Title: SAUSA300_2213 AcrB/AcrD/AcrF family protein, Staphylococcus aureus

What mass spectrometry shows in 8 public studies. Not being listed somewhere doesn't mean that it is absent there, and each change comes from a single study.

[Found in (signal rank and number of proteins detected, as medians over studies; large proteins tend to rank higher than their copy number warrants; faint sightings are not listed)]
- cultured cells	#530 of 1400 (6 studies, 370 to 850)

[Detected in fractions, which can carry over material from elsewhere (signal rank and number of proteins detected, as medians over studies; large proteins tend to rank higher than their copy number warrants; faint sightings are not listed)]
- cultured cells, cell surface	#140 of 560 (1 study)
- cultured cells, culture medium	#420 of 1400 (1 study)

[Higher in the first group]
- cefazolin (16 µg/mL) vs untreated, in Staphylococcus aureus USA300 JE2 cultures in BHI broth: 2-fold (n=3)
- growth in milk vs growth on BHI, in Staphylococcus aureus JE2 (MRSA) cultures grown on agar: 3.8-fold (n=5)
- growth in milk vs growth on bovine serum, in Staphylococcus aureus JE2 (MRSA) cultures grown on agar: 3.6-fold (n=5)

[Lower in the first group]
- 500 µM 2,2-dipyridyl (6 h) vs untreated, in Staphylococcus aureus USA300 LAC wild-type cells grown in TSB: 2.9-fold (n=3)
- 16 h vs 3 h of growth, in secreted proteins from Staphylococcus aureus USA300 LAC cultures grown in TSB: 2.1-fold (n=4)

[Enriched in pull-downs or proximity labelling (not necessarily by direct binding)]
- probe Cl-PM-P1 10 µM vs DMSO, in probe-labelled Staphylococcus aureus USA300 cells, avidin pull-down: 4.9-fold (n=4)